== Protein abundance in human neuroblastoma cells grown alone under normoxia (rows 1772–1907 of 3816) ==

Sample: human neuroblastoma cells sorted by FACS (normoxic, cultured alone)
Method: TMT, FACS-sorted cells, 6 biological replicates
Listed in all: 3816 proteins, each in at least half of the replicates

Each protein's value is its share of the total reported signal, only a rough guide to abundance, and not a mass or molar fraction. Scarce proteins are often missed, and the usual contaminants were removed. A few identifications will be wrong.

1772. LSM4	86 ppm
1773. OTUB1	86 ppm
1774. DNAJC6	86 ppm
1775. MOGS	86 ppm
1776. PHAX	86 ppm
1777. PTRH2	86 ppm
1778. CLPX	86 ppm
1779. RBM22	86 ppm
1780. ZFR	85 ppm
1781. RBM15	85 ppm
1782. FKBP7	85 ppm
1783. DPY30	85 ppm
1784. PSME3IP1	85 ppm
1785. RDH11	85 ppm
1786. NCLN	85 ppm
1787. CWF19L1	85 ppm
1788. METTL13	84 ppm
1789. RRP9	84 ppm
1790. ZRANB2	84 ppm
1791. TPX2	84 ppm
1792. UCHL3	84 ppm
1793. RNF20	84 ppm
1794. NUCKS1	84 ppm
1795. CERS6	84 ppm
1796. ILK	84 ppm
1797. DST	84 ppm
1798. LARP4B	84 ppm
1799. GGCT	84 ppm
1800. RAB8A	84 ppm
1801. MRPL46	83 ppm
1802. BCAS2	83 ppm
1803. TMED9	83 ppm
1804. TSG101	83 ppm
1805. WBP2	83 ppm
1806. VPS28	83 ppm
1807. SPC24	83 ppm
1808. MCAM	83 ppm
1809. GAR1	83 ppm
1810. AGK	83 ppm
1811. SPC25	83 ppm
1812. TMEM43	82 ppm
1813. RCN1	82 ppm
1814. PPP6C	82 ppm
1815. EXOSC2	82 ppm
1816. ARID2	82 ppm
1817. SNX27	82 ppm
1818. ARF4	82 ppm
1819. SMARCA1	82 ppm
1820. KPNA1	82 ppm
1821. UTP14A	82 ppm
1822. XPOT	82 ppm
1823. NCSTN	82 ppm
1824. PSMB1	81 ppm
1825. UTP3	81 ppm
1826. PAIP1	81 ppm
1827. LSM1	81 ppm
1828. CLNS1A	81 ppm
1829. CENPF	81 ppm
1830. RFC3	81 ppm
1831. CWC15	81 ppm
1832. EEA1	81 ppm
1833. TICAM2/TMED7	81 ppm
1834. VGF	81 ppm
1835. DCAF13	80 ppm
1836. PDIA2	80 ppm
1837. NDUFB5	80 ppm
1838. MRPL37	80 ppm
1839. RFK	80 ppm
1840. ATP1B3	80 ppm
1841. NRGN	80 ppm
1842. TNPO3	80 ppm
1843. LAMP1	80 ppm
1844. SKIC2	80 ppm
1845. IKBIP	80 ppm
1846. RSU1	80 ppm
1847. NFIC	80 ppm
1848. GTF3C1	79 ppm
1849. DTD1	79 ppm
1850. CTR9	79 ppm
1851. AP3B1	79 ppm
1852. DNTTIP2	79 ppm
1853. PSMD9	79 ppm
1854. ATXN2	79 ppm
1855. ALDH1B1	78 ppm
1856. NRBP1	78 ppm
1857. CDK2AP1/CDK2AP2	78 ppm
1858. GNG12	78 ppm
1859. SYMPK	78 ppm
1860. RNASEH2A	78 ppm
1861. EIF2B3	78 ppm
1862. TNKS1BP1	78 ppm
1863. THYN1	78 ppm
1864. NKRF	78 ppm
1865. PDS5B	78 ppm
1866. VAMP3	77 ppm
1867. WASF1	77 ppm
1868. CGGBP1	77 ppm
1869. TRMT1	77 ppm
1870. NT5C	77 ppm
1871. PGRMC1	77 ppm
1872. ACSL4	77 ppm
1873. MORF4L2	77 ppm
1874. HSPA14	77 ppm
1875. STUB1	76 ppm
1876. RPE	76 ppm
1877. CD44	76 ppm
1878. ARL6IP5	76 ppm
1879. LRRFIP1	76 ppm
1880. USP15	76 ppm
1881. DNAJC2	76 ppm
1882. C12orf57	76 ppm
1883. NAA25	76 ppm
1884. GCDH	75 ppm
1885. NIBAN2	75 ppm
1886. KIF4A	75 ppm
1887. LDAH	75 ppm
1888. NT5DC1	75 ppm
1889. RBPJ	75 ppm
1890. PSMB4	75 ppm
1891. ME2	75 ppm
1892. CAMK4	75 ppm
1893. TDRKH	75 ppm
1894. CHLSN	75 ppm
1895. PRPF31	74 ppm
1896. SSR1	74 ppm
1897. GSTT2/GSTT2B	74 ppm
1898. GRWD1	74 ppm
1899. SF3B4	74 ppm
1900. EIF2B5	74 ppm
1901. DAD1	74 ppm
1902. DNAJA3	74 ppm
1903. USP9X/USP9Y	74 ppm
1904. PRCP	74 ppm
1905. MT-CO2	74 ppm
1906. CHTOP	74 ppm
1907. SNAP23	73 ppm